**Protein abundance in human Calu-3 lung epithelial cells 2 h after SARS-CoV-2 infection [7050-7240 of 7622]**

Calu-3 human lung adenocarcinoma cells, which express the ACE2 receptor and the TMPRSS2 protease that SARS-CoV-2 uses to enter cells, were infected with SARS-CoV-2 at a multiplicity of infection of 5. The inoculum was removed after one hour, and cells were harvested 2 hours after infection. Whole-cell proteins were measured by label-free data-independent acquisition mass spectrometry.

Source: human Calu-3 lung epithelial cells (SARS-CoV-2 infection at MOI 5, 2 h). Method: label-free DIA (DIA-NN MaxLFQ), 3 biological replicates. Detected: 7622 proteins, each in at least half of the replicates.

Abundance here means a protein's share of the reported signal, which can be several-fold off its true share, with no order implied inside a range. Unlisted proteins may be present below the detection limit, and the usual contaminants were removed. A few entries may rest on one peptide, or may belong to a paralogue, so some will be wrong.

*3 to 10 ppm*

| gene | accession | name |
| --- | --- | --- |
| ABCA2 | Q9BZC7 | ATP-binding cassette sub-family A member 2 |
| ABHD17B | Q5VST6 | Alpha/beta hydrolase domain-containing protein 17B |
| ABHD4 | Q8TB40 | (Lyso)-N-acylphosphatidylethanolamine lipase |
| ACTR8 | Q9H981 | Actin-related protein 8 |
| ALG14 | Q96F25 | UDP-N-acetylglucosamine transferase subunit ALG14 |
| ARHGAP10 | A1A4S6 | Rho GTPase-activating protein 10 |
| ARHGAP39 | Q9C0H5 | Rho GTPase-activating protein 39 |
| ARHGEF26 | Q96DR7 | Rho guanine nucleotide exchange factor 26 |
| ARL5B | Q96KC2 | ADP-ribosylation factor-like protein 5B |
| ASNSD1 | Q9NWL6 | Asparagine synthetase domain-containing protein 1 |
| ASPHD1 | Q5U4P2 | Aspartate beta-hydroxylase domain-containing protein 1 |
| ATF1 | P18846 | Cyclic AMP-dependent transcription factor ATF-1 |
| ATG4A | Q8WYN0 | Cysteine protease ATG4A |
| B4GAT1 | O43505 | Beta-1,4-glucuronyltransferase 1 |
| BICD1 | Q96G01 | Protein bicaudal D homolog 1 |
| BRD7 | Q9NPI1 | Bromodomain-containing protein 7 |
| BRPF3 | Q9ULD4 | Bromodomain and PHD finger-containing protein 3 |
| BUB1B | O60566 | Mitotic checkpoint serine/threonine-protein kinase BUB1 beta |
| CADPS2 | Q86UW7 | Calcium-dependent secretion activator 2 |
| CAPN8 | A6NHC0 | Calpain-8 |
| CARD8 | Q9Y2G2 | Caspase recruitment domain-containing protein 8 |
| CAVIN3 | Q969G5 | Caveolae-associated protein 3 |
| CCNDBP1 | O95273 | Cyclin-D1-binding protein 1 |
| CCNG1 | P51959 | Cyclin-G1 |
| CCNT2 | O60583 | Cyclin-T2 |
| CDK19 | Q9BWU1 | Cyclin-dependent kinase 19 |
| CENPN | Q96H22 | Centromere protein N |
| CEP44 | Q9C0F1 | Centrosomal protein of 44 kDa |
| CEP85 | Q6P2H3 | Centrosomal protein of 85 kDa |
| CHTF8 | P0CG13 | Chromosome transmission fidelity protein 8 homolog |
| COX11 | Q9Y6N1 | Cytochrome c oxidase assembly protein COX11, mitochondrial |
| CSGALNACT2 | Q8N6G5 | Chondroitin sulfate N-acetylgalactosaminyltransferase 2 |
| CT83 | Q5H943 | Kita-kyushu lung cancer antigen 1 |
| CTDSP1 | Q9GZU7 | Carboxy-terminal domain RNA polymerase II polypeptide A small phosphatase 1 |
| CTSV | O60911 | Cathepsin L2 |
| DAB2 | P98082 | Disabled homolog 2 |
| DEF8 | Q6ZN54 | Differentially expressed in FDCP 8 homolog |
| DGKZ | Q13574 | Diacylglycerol kinase zeta |
| DHX40 | Q8IX18 | Probable ATP-dependent RNA helicase DHX40 |
| DMD | P11532 | Dystrophin |
| DOLK | Q9UPQ8 | Dolichol kinase |
| DTD2 | Q96FN9 | D-aminoacyl-tRNA deacylase 2 |
| DUSP11 | O75319 | RNA/RNP complex-1-interacting phosphatase |
| EEF1AKMT4 | P0DPD7 | EEF1A lysine methyltransferase 4 |
| EGR1 | P18146 | Early growth response protein 1 |
| EMC9 | Q9Y3B6 | ER membrane protein complex subunit 9 |
| EML1 | O00423 | Echinoderm microtubule-associated protein-like 1 |
| EMP3 | P54852 | Epithelial membrane protein 3 |
| F10 | P00742 | Coagulation factor X |
| F8A1 | P23610 | 40-kDa huntingtin-associated protein |
| FBXL19 | Q6PCT2 | F-box/LRR-repeat protein 19 |
| FBXO11 | Q86XK2 | F-box only protein 11 |
| FMOD | Q06828 | Fibromodulin |
| FNBP1 | Q96RU3 | Formin-binding protein 1 |
| FOCAD | Q5VW36 | Focadhesin |
| FRMD8P1 | Q9BZ68 | Putative FERM domain-containing protein FRMD8P1 |
| FUT11 | Q495W5 | GDP-fucose protein O-fucosyltransferase 4 |
| FYN | P06241 | Tyrosine-protein kinase Fyn |
| GRPEL2 | Q8TAA5 | GrpE protein homolog 2, mitochondrial |
| HAUS3 | Q68CZ6 | HAUS augmin-like complex subunit 3 |
| HEATR6 | Q6AI08 | HEAT repeat-containing protein 6 |
| HERC2 | O95714 | E3 ubiquitin-protein ligase HERC2 |
| HERC6 | Q8IVU3 | Probable E3 ubiquitin-protein ligase HERC6 |
| HEXIM2 | Q96MH2 | Protein HEXIM2 |
| HJURP | Q8NCD3 | Holliday junction recognition protein |
| IFRD1 | O00458 | Interferon-related developmental regulator 1 |
| IFT43 | Q96FT9 | Intraflagellar transport protein 43 homolog |
| IKZF1 | R9R4D9 | DNA-binding protein Ikaros |
| IRF2 | P14316 | Interferon regulatory factor 2 |
| KDF1 | Q8NAX2 | Keratinocyte differentiation factor 1 |
| KMT2B | Q9UMN6 | Histone-lysine N-methyltransferase 2B |
| KRTCAP3 | Q53RY4 | Keratinocyte-associated protein 3 |
| LEPROTL1 | O95214 | Leptin receptor overlapping transcript-like 1 |
| LIPT1 | Q9Y234 | Lipoyl amidotransferase LIPT1, mitochondrial |
| LRRC8E | Q6NSJ5 | Volume-regulated anion channel subunit LRRC8E |
| LRRN1 | Q6UXK5 | Leucine-rich repeat neuronal protein 1 |
| LURAP1L | Q8IV03 | Leucine rich adaptor protein 1-like |
| MAN2A2 | P49641 | Alpha-mannosidase 2x |
| MANSC1 | Q9H8J5 | MANSC domain-containing protein 1 |
| MAP2K5 | Q13163 | Dual specificity mitogen-activated protein kinase kinase 5 |
| MAPK11 | Q15759 | Mitogen-activated protein kinase 11 |
| MAPKAPK5 | Q8IW41 | MAP kinase-activated protein kinase 5 |
| MARF1 | Q9Y4F3 | Meiosis regulator and mRNA stability factor 1 |
| MARVELD2 | Q8N4S9 | MARVEL domain-containing protein 2 |
| MAZ | P56270 | Myc-associated zinc finger protein |
| MCRIP2 | Q9BUT9 | MAPK regulated corepressor interacting protein 2 |
| MED11 | Q9P086 | Mediator of RNA polymerase II transcription subunit 11 |
| MEGF8 | Q7Z7M0 | Multiple epidermal growth factor-like domains protein 8 |
| MEX3C | Q5U5Q3 | RNA-binding E3 ubiquitin-protein ligase MEX3C |
| MFSD9 | Q8NBP5 | Major facilitator superfamily domain-containing protein 9 |
| MISP3 | Q96FF7 | Uncharacterized protein MISP3 |
| MLLT3 | P42568 | Protein AF-9 |
| MPP3 | Q13368 | MAGUK p55 subfamily member 3 |
| MPV17L2 | Q567V2 | Mpv17-like protein 2 |
| MRPL57 | Q9BQC6 | Large ribosomal subunit protein mL63 |
| MSL2 | Q9HCI7 | E3 ubiquitin-protein ligase MSL2 |
| MTNAP1 | Q9BSJ5 | Mitochondrial nucleoid-associated protein 1 |
| MYO5A | Q9Y4I1 | Unconventional myosin-Va |
| MYORG | Q6NSJ0 | Myogenesis-regulating glycosidase |
| MZT2B | Q6NZ67 | Mitotic-spindle organizing protein 2B |
| NADK | O95544 | NAD kinase |
| NCOA2 | Q15596 | Nuclear receptor coactivator 2 |
| NFX1 | Q12986 | Transcriptional repressor NF-X1 |
| NKAPD1 | Q6ZUT1 | Uncharacterized protein NKAPD1 |
| NSUN6 | Q8TEA1 | tRNA (cytosine(72)-C(5))-methyltransferase NSUN6 |
| NXT2 | Q9NPJ8 | NTF2-related export protein 2 |
| OSTM1 | Q86WC4 | Osteopetrosis-associated transmembrane protein 1 |
| PABIR1 | Q96E09 | PPP2R1A-PPP2R2A-interacting phosphatase regulator 1 |
| PAPOLG | Q9BWT3 | Poly(A) polymerase gamma |
| PASK | Q96RG2 | PAS domain-containing serine/threonine-protein kinase |
| PATZ1 | Q9HBE1 | POZ-, AT hook-, and zinc finger-containing protein 1 |
| PCDHGA9 | Q9Y5G4 | Protocadherin gamma-A9 |
| PDSS1 | Q5T2R2 | All trans-polyprenyl-diphosphate synthase PDSS1 |
| PHACTR1 | Q9C0D0 | Phosphatase and actin regulator 1 |
| PHETA1 | Q8N4B1 | Sesquipedalian-1 |
| PIAS1 | O75925 | E3 SUMO-protein ligase PIAS1 |
| PIAS4 | Q8N2W9 | E3 SUMO-protein ligase PIAS4 |
| PIP5K1A | Q99755 | Phosphatidylinositol 4-phosphate 5-kinase type-1 alpha |
| PISD | Q9UG56 | Phosphatidylserine decarboxylase proenzyme, mitochondrial |
| PLCD3 | Q8N3E9 | 1-phosphatidylinositol 4,5-bisphosphate phosphodiesterase delta-3 |
| POLR2M | Q6EEV4 | DNA-directed RNA polymerase II subunit GRINL1A, isoforms 4/5 |
| POP5 | Q969H6 | Ribonuclease P/MRP protein subunit POP5 |
| PRG4 | Q92954 | Proteoglycan 4 |
| PROCR | Q9UNN8 | Endothelial protein C receptor |
| PROSER3 | Q2NL68 | Proline and serine-rich protein 3 |
| PSEN2 | P49810 | Presenilin-2 |
| PSMG4 | Q5JS54 | Proteasome assembly chaperone 4 |
| PTP4A2 | Q12974 | Protein tyrosine phosphatase type IVA 2 |
| PTPRU | Q92729 | Receptor-type tyrosine-protein phosphatase U |
| RAD51AP1 | Q96B01 | RAD51-associated protein 1 |
| RAPGEF5 | Q92565 | Rap guanine nucleotide exchange factor 5 |
| RCCD1 | A6NED2 | RCC1 domain-containing protein 1 |
| RLF | Q13129 | Zinc finger protein Rlf |
| RXRA | P19793 | Retinoic acid receptor RXR-alpha |
| SDK1 | Q7Z5N4 | Protein sidekick-1 |
| SENP7 | Q9BQF6 | Sentrin-specific protease 7 |
| SGMS2 | Q8NHU3 | Phosphatidylcholine:ceramide cholinephosphotransferase 2 |
| SH3BP1 | Q9Y3L3 | SH3 domain-binding protein 1 |
| SHQ1 | Q6PI26 | Protein SHQ1 homolog |
| SIKE1 | Q9BRV8 | Suppressor of IKBKE 1 |
| SKA1 | Q96BD8 | SKA complex subunit 1 |
| SLC25A23 | Q9BV35 | Mitochondrial adenyl nucleotide antiporter SLC25A23 |
| SLC25A26 | Q70HW3 | Mitochondrial S-adenosylmethionine carrier protein |
| SLC35B3 | Q9H1N7 | Adenosine 3'-phospho 5'-phosphosulfate transporter 2 |
| SLC35C2 | Q9NQQ7 | Solute carrier family 35 member C2 |
| SLC37A3 | Q8NCC5 | Sugar phosphate exchanger 3 |
| SLC38A7 | Q9NVC3 | Sodium-coupled neutral amino acid transporter 7 |
| SLC50A1 | Q9BRV3 | Sugar transporter SWEET1 |
| SNAP47 | Q5SQN1 | Synaptosomal-associated protein 47 |
| SNX29 | Q8TEQ0 | Sorting nexin-29 |
| SPAG5 | Q96R06 | Sperm-associated antigen 5 |
| SPICE1 | Q8N0Z3 | Spindle and centriole-associated protein 1 |
| SREK1IP1 | Q8N9Q2 | Protein SREK1IP1 |
| SRF | P11831 | Serum response factor |
| SRSF8 | Q9BRL6 | Serine/arginine-rich splicing factor 8 |
| SSX2IP | Q9Y2D8 | Afadin- and alpha-actinin-binding protein |
| SYNJ1 | O43426 | Synaptojanin-1 |
| SYT13 | Q7L8C5 | Synaptotagmin-13 |
| TAF2 | Q6P1X5 | Transcription initiation factor TFIID subunit 2 |
| TC2N | Q8N9U0 | Tandem C2 domains nuclear protein |
| TFCP2L1 | Q9NZI6 | Transcription factor CP2-like protein 1 |
| TFPT | P0C1Z6 | TCF3 fusion partner |
| THAP4 | Q8WY91 | Peroxynitrite isomerase THAP4 |
| TLCD1 | Q96CP7 | TLC domain-containing protein 1 |
| TMEM129 | A0AVI4 | E3 ubiquitin-protein ligase TM129 |
| TMEM161A | Q9NX61 | Transmembrane protein 161A |
| TOR2A | Q5JU69 | Torsin-2A |
| TRAM2 | Q15035 | Translocating chain-associated membrane protein 2 |
| TRMT2B | Q96GJ1 | tRNA (uracil-5-)-methyltransferase homolog B |
| TTC21B | Q7Z4L5 | Tetratricopeptide repeat protein 21B |
| TUBB2B | Q9BVA1 | Tubulin beta-2B chain |
| TUT4 | Q5TAX3 | Terminal uridylyltransferase 4 |
| TXNDC16 | Q9P2K2 | Thioredoxin domain-containing protein 16 |
| TYW3 | Q6IPR3 | tRNA wybutosine-synthesizing protein 3 homolog |
| USP32 | Q8NFA0 | Ubiquitin carboxyl-terminal hydrolase 32 |
| USP42 | Q9H9J4 | Ubiquitin carboxyl-terminal hydrolase 42 |
| VCAN | P13611 | Versican core protein |
| WASF1 | Q92558 | Actin-binding protein WASF1 |
| WDR81 | Q562E7 | WD repeat-containing protein 81 |
| WRAP73 | Q9P2S5 | WD repeat-containing protein WRAP73 |
| WWC1 | Q8IX03 | Protein KIBRA |
| YJU2 | Q9BW85 | Splicing factor YJU2 |
| ZBTB2 | Q8N680 | Zinc finger and BTB domain-containing protein 2 |
| ZBTB21 | Q9ULJ3 | Zinc finger and BTB domain-containing protein 21 |
| ZBTB7A | O95365 | Zinc finger and BTB domain-containing protein 7A |
| ZDHHC6 | Q9H6R6 | Palmitoyltransferase ZDHHC6 |
| ZFAND3 | Q9H8U3 | AN1-type zinc finger protein 3 |
| ZFP3 | Q96NJ6 | Zinc finger protein 3 homolog |
| ZKSCAN1 | P17029 | Zinc finger protein with KRAB and SCAN domains 1 |
| ZNF444 | Q8N0Y2 | Zinc finger protein 444 |
| ZNF618 | Q5T7W0 | Zinc finger protein 618 |